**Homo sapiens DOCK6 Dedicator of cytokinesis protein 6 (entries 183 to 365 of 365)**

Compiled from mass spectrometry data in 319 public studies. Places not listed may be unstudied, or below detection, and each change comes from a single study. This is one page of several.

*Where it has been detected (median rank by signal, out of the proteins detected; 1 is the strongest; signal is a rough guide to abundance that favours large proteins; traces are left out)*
Caco-2 cells — #4300 of 6800 (3 studies, 2300 to 5100)
astrocytes (Homo sapiens with Human immunodeficiency virus 1 with Severe acute respiratory syndrome coronavirus 2) — #3900 of 5600 (1 study)
SW480 cells — #4800 of 8500 (2 studies)
ovarian tumor — #4300 of 6800 (2 studies, 3800 to 4900)
urothelial cells — #4500 of 7500 (1 study)
prostate cancer cells — #5200 of 9600 (1 study)
SK-MEL-2 cells — #4700 of 8000 (1 study)
HT-1080 cells — #5000 of 8900 (1 study)
giant cell tumor of bone cells — #4400 of 7000 (1 study)
gastric cancer cell lines — #4600 of 7500 (1 study)
jejunal enteroids — #4400 of 6700 (1 study)
hESC-derived organoids — #4500 of 7200 (1 study)
tumor — #4200 of 6200 (1 study)
transplanted colon organoids — #4400 of 6700 (1 study)
foreskin fibroblasts — #4600 of 7200 (1 study)
HepG2 cells — #4800 of 7800 (7 studies, 3100 to 5800)
Caco-2 cells (Homo sapiens with Severe acute respiratory syndrome coronavirus 2) — #4300 of 6300 (2 studies, 3600 to 5100)
liver metastasis — #4600 of 7000 (1 study)
WM239A cells — #4600 of 7100 (1 study)
K562 cells — #4800 of 7600 (6 studies, 1400 to 5100)
Calu-3 cells — #4800 of 7400 (1 study)
melanoma cells — #4800 of 7400 (1 study)
skin organoid epidermis — #4700 of 7100 (1 study)
fibroblasts (Homo sapiens with Human betaherpesvirus 5) — #4600 of 6900 (1 study)
retinal pigment epithelium — #4800 of 7100 (1 study)
AsPC-1 cells — #4700 of 6700 (1 study)
A549 cells — #5200 of 8200 (6 studies, 4200 to 5500)
MFM223 and MDA-MB-231 cells — #4800 of 6900 (1 study)
osteoblasts — #4800 of 7100 (1 study)
Flp-In T-REx 293 cells — #5200 of 8300 (1 study)
neural stem cells — #5300 of 8400 (2 studies, 4500 to 6000)
colorectal tumor — #5200 of 8000 (2 studies, 4100 to 6300)
T-REx-293 cells — #5500 of 8900 (1 study)
1321N1 cells — #6100 of 11000 (1 study)
cholangiocytes — #5100 of 7500 (1 study)
Calu-3 cells (Homo sapiens with Severe acute respiratory syndrome coronavirus 2) — #5000 of 7400 (3 studies, 4100 to 5300)
breast — #5100 of 7300 (1 study)
A375 cells — #5500 of 8600 (2 studies, 5300 to 5800)
mammary xenograft tumor (Homo sapiens with Mus musculus) — #5400 of 8100 (1 study)
SK-MEL-28 cells — #6200 of 11000 (1 study)
lymphoma cell lines — #5800 of 9100 (1 study)
HAP1 cells — #5800 of 8600 (3 studies, 2900 to 6100)

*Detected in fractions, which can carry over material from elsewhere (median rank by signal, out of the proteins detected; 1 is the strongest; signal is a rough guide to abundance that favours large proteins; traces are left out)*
HEK293T cells, REEP5-positive ER membrane vesicles — #510 of 3700 (1 study)
naive pluripotent stem cells, chromatin — #900 of 5600 (1 study)
cerebral cortex, microvessels — #1000 of 6100 (1 study)

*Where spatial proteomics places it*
endoplasmic reticulum (UniProt gives cytoplasm and perinuclear region) — HEK293 cells

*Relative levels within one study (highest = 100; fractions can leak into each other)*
thyroid cancer cells 100, large intestine cancer cell lines 77, stomach cancer cell lines 76, pancreas cancer cell lines 72, down to haematopoietic and lymphoid cancer cell lines 33
MCF7 cells 100, LCC2 cells 91, HCC70 cells 65, HCC1937 cells 58, down to HCC1187 cells 36
MCF7 cells 100, HCC1419 cells 97, BT-20 cells 72, HCC38 cells 64, down to SUM149PT cells 39
SUM185PE cells 100, MDA-MB-468 cells 70, HCC1599 cells 53, MDA-MB-231 cells 52, down to BT-549 cells 36
KOPN-8 cells 100, MN-60 cells 65, 380 cells 59, TANOUE cells 43, down to HPB-ALL cells 5
KYSE-270 cells 100, COR-L24 cells 67, SU.86.86 cells 44, TT cells 27
HUVEC 100, iPSC-derived endothelial cells 46, induced pluripotent stem cells 15
MCF7 cells 100, A431 cells 65, BLM cells 65, NCI-H2030 cells 63, down to K562 cells 23
MOLM-16 cells 100, NOMO-1 cells 43, K562 cells 36
fractions of HEK293T cells: REEP5-positive ER membrane vesicles 100, microsomes 15, whole 9
fractions of HEK293T cells: SEC61b-positive ER membrane vesicles 100, microsomes 49, whole 27

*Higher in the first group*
TGS1 knockdown vs control shRNA [human acute myeloid leukaemia cells]: 2× (n=3)
EBV infection (2 days) vs uninfected [primary B cells isolated from human peripheral blood and cultured]: 2× (n=3)
EBV infection (4 days) vs uninfected [primary B cells isolated from human peripheral blood and cultured]: 3.5× (n=3)
EBV infection (7 days) vs uninfected [primary B cells isolated from human peripheral blood and cultured]: 4.7× (n=3)
EBV infection (14 days) vs uninfected [primary B cells isolated from human peripheral blood and cultured]: 4.5× (n=3)
EBV infection (28 days) vs uninfected [primary B cells isolated from human peripheral blood and cultured]: 3.7× (n=3)
neoplastic parenchyma vs histologically healthy acinar parenchyma [microdissected parenchymal regions of pancreas from pancreatic ductal adenocarcinoma patients]: 2.7× (n=9)
TGFB1 (10 ng/mL, 48 h) vs untreated [human HCCLM3 hepatocellular carcinoma cells]: 1.7× (n=3)
MFN2 knockout vs wild type [human HEK293 cells]: 1.5× (n=5)
COX6B1 knockout vs wild type [human HEK293 cells]: 1.6× (n=3)
ATP5F1B knockout vs wild type [human HEK293 cells]: 2× (n=3)
SDHA knockout vs control [human HEK293 cells]: 2.3× (n=3)
NDUFA8 knockout vs wild type [human HEK293T cells]: 2.1× (n=3)
NDUFB3 knockout vs wild type [human HEK293T cells]: 1.6× (n=3)
HCMV infection (72 h) vs mock, in wild-type cells [human HFF-1 foreskin fibroblasts]: 1.6× (n=4)
replicative senescent vs proliferative, both ATP-supplemented [NP-40-insoluble fraction of human IMR90 lung fibroblasts]: 1.5× (n=4)
replicative senescent vs proliferative [NP-40-soluble fraction of human IMR90 lung fibroblasts]: 1.6× (n=4)
replicative senescent vs proliferative [total lysate of human IMR90 lung fibroblasts]: 1.5× (n=4)
Inflachromene (5 days) vs untreated [proliferative early-passage human IMR90 lung fibroblasts]: 1.9× (n=3)
serum starvation (0.01% FBS, 1 day) vs complete medium [proliferative early-passage human IMR90 lung fibroblasts]: 2.2× (n=3)
replicative senescent vs proliferative cells [human IMR90 lung fibroblasts]: 1.6× (n=4)
induced hepatocytes vs iPSCs, both control [induced hepatocytes differentiated from human iPSCs in culture vs human induced pluripotent stem cells]: 2.6× (n=5)
day 1 vs day 0 of neuronal differentiation [H9 human embryonic stem cells differentiating into induced neurons by NGN2 induction]: 1.7× (n=2)
day 2 vs day 0 of neuronal differentiation [H9 human embryonic stem cells differentiating into induced neurons by NGN2 induction]: 3.6× (n=2)
day 4 vs day 0 of neuronal differentiation [H9 human embryonic stem cells differentiating into induced neurons by NGN2 induction]: 4.7× (n=2)
day 6 vs day 0 of neuronal differentiation [H9 human embryonic stem cells differentiating into induced neurons by NGN2 induction]: 6× (n=2); this study has 3 more such comparisons
ATG12 knockout vs wild type [human H9 embryonic stem cell-derived induced neurons at day 20 of differentiation]: 1.3× (n=4)
day 7 of neuronal induction vs undifferentiated iPSCs [human iPSC-derived cells carrying doxycycline-inducible NGN2, cultured feeder-free]: 2.2× (n=3)
day 14 of neuronal induction vs undifferentiated iPSCs [human iPSC-derived cells carrying doxycycline-inducible NGN2, cultured feeder-free]: 1.8× (n=3)
iPSC-derived endothelial cells (day 21) vs undifferentiated iPSCs [human iPSC-derived endothelial cells vs human induced pluripotent stem cells]: 3× (n=3)
day 3 of neuronal differentiation vs undifferentiated iPSCs [human KOLF2.1J iPSCs differentiated into neurons in culture]: 7.3× (n=5)
day 7 of neuronal differentiation vs undifferentiated iPSCs [human KOLF2.1J iPSCs differentiated into neurons in culture]: 8.4× (n=5)
day 10 of neuronal differentiation vs undifferentiated iPSCs [human KOLF2.1J iPSCs differentiated into neurons in culture]: 4.2× (n=5)
day 14 of neuronal differentiation vs undifferentiated iPSCs [human KOLF2.1J iPSCs differentiated into neurons in culture]: 2.4× (n=5)
day 21 of neuronal differentiation vs undifferentiated iPSCs [human KOLF2.1J iPSCs differentiated into neurons in culture]: 1.6× (n=5)
day 5 vs day 3 of doxycycline-induced NGN3 differentiation [human NGN3-inducible iPSC-derived neurons (NGN3m line) differentiated in culture]: 1.8× (n=3)
day 7 of differentiation vs day 0 iPSCs [human Ff-I01 iPSCs differentiated into hepatocyte-like cells in 2D culture]: 1.4× (n=3)
day 9 of differentiation vs day 0 iPSCs [human Ff-I01 iPSCs differentiated into hepatocyte-like cells in 2D culture]: 1.3× (n=3)
day 11 of differentiation vs day 0 iPSCs [human Ff-I01 iPSCs differentiated into hepatocyte-like cells in 2D culture]: 1.8× (n=3)
day 13 of differentiation vs day 0 iPSCs [human Ff-I01 iPSCs differentiated into hepatocyte-like cells in 2D culture]: 2× (n=3)
day 17 of differentiation vs day 0 iPSCs [human Ff-I01 iPSCs differentiated into hepatocyte-like cells in 2D culture]: 2× (n=2)
day 15 of differentiation vs day 0, wild type [human LUHMES cells differentiated towards neurons in culture]: 4.7× (n=3)
co-culture with neural progenitor cells vs spheroids alone [human MCF-7 breast cancer cells FACS-sorted from 3D spheroids]: 1.4× (n=4)
long-term estrogen-deprived (LTED) cells in their own estrogen-free medium vs parental cells in normal medium [human MCF7 breast cancer cells]: 1.7× (n=3)
long-term estrogen deprivation vs parental regular medium [human MCF7 breast cancer cells]: 1.5× (n=3)
palbociclib (7 days) vs DMSO, in serum-containing medium [human MDA-MB-231 breast cancer cells]: 1.5× (n=2)
palbociclib (7 days) vs DMSO, serum-free medium for the last 24 h [human MDA-MB-231 breast cancer cells]: 1.3× (n=3)
500 nM brequinar (7 days) vs DMSO [human PaTu-8902 pancreatic cancer cells]: 2× (n=3)
5 uM brequinar (7 days) vs DMSO [human PaTu-8902 pancreatic cancer cells]: 2.4× (n=3)
5 uM brequinar (24 h) vs DMSO [human PaTu-8988T pancreatic cancer cells]: 1.5× (n=3)
PC3 prostate cancer cells vs benign RWPE-1 cells, both in MEM [human PC3 prostate cancer cells vs human RWPE-1 benign prostate epithelial cells]: 2.3× (n=3)
signet ring carcinoma cells vs non-cancerous epithelial cells [laser-microdissected cells from formalin-fixed prostate tissue of a patient with signet ring cell carcinoma]: 1.9× (n=3)
day 8 vs day 0 of neuronal induction, 2D culture [human ReNcell neural stem cells differentiated into neurons]: 1.7× (n=2)
day 18 vs day 0 of neuronal induction, 2D culture [human ReNcell neural stem cells differentiated into neurons]: 2.2× (n=2)
day 18 vs day 0 of neuronal induction, 3D culture [human ReNcell neural stem cells differentiated into neurons]: 1.3× (n=2)
retinoic acid in 10% FBS for 6 days vs undifferentiated [human SH-SY5Y neuroblastoma cells]: 3× (n=3)
retinoic acid then retinoic acid plus TPA in 10% FBS for 6 days vs undifferentiated [human SH-SY5Y neuroblastoma cells]: 4.6× (n=3)
retinoic acid in 3% FBS for 6 days vs undifferentiated [human SH-SY5Y neuroblastoma cells]: 2.7× (n=3)
retinoic acid then retinoic acid plus TPA in 3% FBS for 6 days vs undifferentiated [human SH-SY5Y neuroblastoma cells]: 2.9× (n=3)
acidic pH 6.4 vs pH 7.4, both in hypoxia [human SW1222 colorectal cancer cells]: 1.6× (n=3)
SW620 vs SW480 cells [human SW620 colorectal adenocarcinoma cells vs human SW480 colorectal adenocarcinoma cells]: 1.8× (n=3)
temozolomide for 3 days vs untreated [human U251 glioblastoma cells under continuous temozolomide treatment]: 1.7× (n=5)
temozolomide for 6 days vs untreated [human U251 glioblastoma cells under continuous temozolomide treatment]: 1.6× (n=5)
reconditioning with whole blood vs decellularized [tissue-engineered human veins]: 1.3× (n=15)

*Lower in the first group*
PeS-9 (4 µM, 48 h) vs DMSO vehicle [human 22Rv1 prostate cancer cells]: 1.8× (n=3)
rosiglitazone vs solvent control [adipocytes differentiated in culture from stromal vascular fraction cells of human subcutaneous adipose tissue]: 1.9× (n=7)
BRG1 knockout after 8 months vs early time point [human HCT116 colorectal cancer cells]: 1.5× (n=2)
indisulam (24 h) vs DMSO [human HCT116 cells]: 2.3× (n=6)
MFN2-FLAG re-expression vs MFN2 knockout [human HEK293 cells]: 1.8× (n=5)
chronic heat stress 39 °C for 1 day vs 37 °C, wild type [human HEK293T cells]: 2.1× (n=3)
DMAG-17 (3 days) vs untreated [proliferative early-passage human IMR90 lung fibroblasts]: 3.8× (n=3)
tamoxifen-resistant (TAMR) vs parental, both serum-starved and unstimulated [human MCF7 breast cancer cells]: 1.5× (n=3)
tamoxifen-resistant (TAMR) cells with 4-hydroxytamoxifen vs parental cells in normal medium [human MCF7 breast cancer cells]: 1.6× (n=3)
JNJ-64619178 plus indisulam (96 h) vs DMSO [human PSN1 pancreatic cancer cells]: 2.5× (n=8)
differentiated vs undifferentiated, wild type [human SH-SY5Y neuroblastoma cells]: 1.7× (n=3)
temozolomide for 21 days vs untreated [human U251 glioblastoma cells under continuous temozolomide treatment]: 1.5× (n=5)
CPSF6 knockdown vs non-silencing control, both at 37 °C [human U-2 OS osteosarcoma cells]: quantified only in control 37 °C (n=4)
39 °C vs 37 °C in non-silencing control cells [human U-2 OS osteosarcoma cells]: quantified only in control 37 °C (n=4)

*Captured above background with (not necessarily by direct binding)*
IQGAP3 promoter region 1 DNA pull-down vs control pull-down [biotinylated DNA pull-downs from nuclear extracts of human glioblastoma stem cells]: quantified only in promoter region 1 (n=2)
anti-Protrudin immunoprecipitation vs no-antibody control [immunoprecipitates from DSP-crosslinked human HCT116 cells]: quantified only in Protrudin IP (n=3)
miniTurbo-CSNK1G1 (30 min biotin) vs miniTurbo-V5 alone (60 min biotin) [streptavidin pull-downs from human HEK293T cells]: quantified only in CK1γ1 bait (n=3)

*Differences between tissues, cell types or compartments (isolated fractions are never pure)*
primary adipocytes vs stromal vascular fraction [Homo sapiens]: 1.9× lower (n=7)
immortalized HCMEC/D3 cells vs primary HBMVEC [Homo sapiens]: 5.9× lower (n=3)
microsomes vs cell lysate [human HEK293T cells expressing cleavable epitope-tagged REEP5]: 1.6× higher (n=3)
microsomes vs cell lysate [human HEK293T cells expressing cleavable epitope-tagged SEC61b]: 1.7× higher (n=3)
HUVECs vs iPSCs [Homo sapiens]: 6.4× higher (n=3)
small extracellular vesicles vs cell lysate [human SW620 colorectal cancer cells]: 7.9× higher (n=3)
large extracellular vesicles vs cell lysate [human SW620 colorectal cancer cells]: 11× higher (n=3)
small membrane-bound remnants vs cell lysate [human SW620 colorectal cancer cells]: 3.1× higher (n=3)

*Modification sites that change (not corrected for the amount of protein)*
K1871 acetylation (Q96HP0): HDAC2 knockout with catalytically inactive HDAC2 vs wild type [human HAP1 cells]: 1.8× higher (n=3)
K1871 acetylation (Q96HP0): HDAC3 knockout with catalytically inactive HDAC3 vs wild type [human HAP1 cells]: 1.5× higher (n=3)
K1871 acetylation (Q96HP0): KANSL2 knockout vs wild type [human JJN3 multiple myeloma cells]: 1.8× lower (n=4)
S1308 phosphorylation (Q96HP0): 30 min anti-IgM stimulation vs unstimulated, both with DMSO solvent [human BL-2 Burkitt lymphoma cells]: 2.4× higher (n=2)
S1308 phosphorylation (Q96HP0): 10% serum (10 min) vs untreated [human cardiac myocytes (HCM) in culture]: 1.9× higher (n=4)
S1308 phosphorylation (Q96HP0): vvDD-IL2 vaccinia virus infection vs mock [human PANC-1 pancreatic carcinoma cells]: 1.8× higher (n=4)
S1308 phosphorylation (Q96HP0): 8 days vs 0 min of differentiation [human pluripotent stem cells differentiating into cerebral organoids]: 1.6× higher (n=4)
S1343 phosphorylation (Q96HP0): 10% serum (10 min) vs untreated [human cardiac myocytes (HCM) in culture]: 1.8× lower (n=4)
S1343 phosphorylation (Q96HP0): 10% serum (10 min) vs untreated [human DLD-1 cells]: 1.8× lower (n=4)
S1343 phosphorylation (Q96HP0): 10% serum (10 min) vs untreated [human HaCaT cells]: 3.5× lower (n=4)
S176 phosphorylation (Q96HP0): 10% serum (10 min) vs untreated [human HaCaT cells]: 2.4× higher (n=4)
S176 phosphorylation (Q96HP0): USP7 inhibitor (4 h) vs untreated [human retinal pigment epithelial cells]: 1.5× lower (n=2)
S176 phosphorylation (Q96HP0): okadaic acid vs untreated [human retinal pigment epithelial cells]: 1.4× lower (n=3)
S176 phosphorylation (Q96HP0): DYRK1A(WT)-SFB overexpression vs parental [human RPE-1 retinal pigment epithelial cells]: 1.4× higher (n=4)
S178 phosphorylation (Q96HP0): CT45 siRNA vs control siRNA, untreated [human 59M ovarian cancer cells]: 2.4× lower (n=4)
S178 phosphorylation (Q96HP0): DYRK1A(WT)-SFB overexpression vs parental [human RPE-1 retinal pigment epithelial cells]: 2.6× higher (n=4)
S178 phosphorylation (Q96HP0): kinase-dead DYRK1A(K188R)-SFB vs wild-type DYRK1A-SFB overexpression [human RPE-1 retinal pigment epithelial cells]: 2.4× lower (n=4)
S178 phosphorylation (Q96HP0): 8 days vs 0 min of differentiation [human pluripotent stem cells differentiating into cerebral organoids]: 1.5× higher (n=4)
S2036 phosphorylation (Q96HP0): 10% serum (10 min) vs untreated [human cardiac myocytes (HCM) in culture]: 14× lower (n=4)
S2036 phosphorylation (Q96HP0): 10% serum (10 min) vs untreated [human HepG2 cells]: 22× higher (n=4)
S32 phosphorylation (Q96HP0): 4 days vs 0 min of differentiation [human pluripotent stem cells differentiating into cerebral organoids]: 1.4× lower (n=4)
S40 phosphorylation (Q96HP0): 10% serum (10 min) vs untreated [human DLD-1 cells]: 42× higher (n=4)
S40 phosphorylation (Q96HP0): 10% serum (10 min) vs untreated [human HaCaT cells]: 76× higher (n=4)
S40 phosphorylation (Q96HP0): 10% serum (10 min) vs untreated [human MIA PaCa-2 cells]: 1.9× higher (n=4)
S872 phosphorylation (Q96HP0): 10% serum (10 min) vs untreated [human cardiac myocytes (HCM) in culture]: 1.7× higher (n=4)
S872 phosphorylation (Q96HP0): 10% serum (10 min) vs untreated [human ML-1 cells]: 1.6× higher (n=4)
S872 phosphorylation (Q96HP0): lapatinib (24 h) vs DMSO [human OE19 oesophageal adenocarcinoma cells]: 1.8× higher (n=3)
S880 phosphorylation (Q96HP0): 10% serum (10 min) vs untreated [human BT-474 cells]: 91× lower (n=4)
S880 phosphorylation (Q96HP0): 10% serum (10 min) vs untreated [human cardiac myocytes (HCM) in culture]: 1.6× higher (n=4)
S880 phosphorylation (Q96HP0): 10% serum (10 min) vs untreated [human DLD-1 cells]: 74× higher (n=4)
S880 phosphorylation (Q96HP0): 2 µM rosiglitazone vs solvent control [differentiated human SGBS adipocytes at day 12]: 1.5× higher (n=4)
S884 phosphorylation (Q96HP0): lapatinib (24 h) vs DMSO [human OE19 oesophageal adenocarcinoma cells]: 2.9× higher (n=3)
T182 phosphorylation (Q96HP0): 8 days vs 0 min of differentiation [human pluripotent stem cells differentiating into cerebral organoids]: 3× higher (n=4)
T2029 phosphorylation (Q96HP0): 10% serum (10 min) vs untreated [human cardiac myocytes (HCM) in culture]: 1.7× lower (n=4)
T2029 phosphorylation (Q96HP0): 10% serum (10 min) vs untreated [human ML-1 cells]: 1.6× lower (n=4)
T2029 and/or S2036 phosphorylation (Q96HP0): doxycycline-induced KRAS G12D vs vehicle [human iPSC-derived alveolar epithelial type 2 cells carrying doxycycline-inducible KRAS G12D]: 1.7× lower (n=4)
T862 phosphorylation (Q96HP0): 10% serum (10 min) vs untreated [human cardiac myocytes (HCM) in culture]: 10× lower (n=4)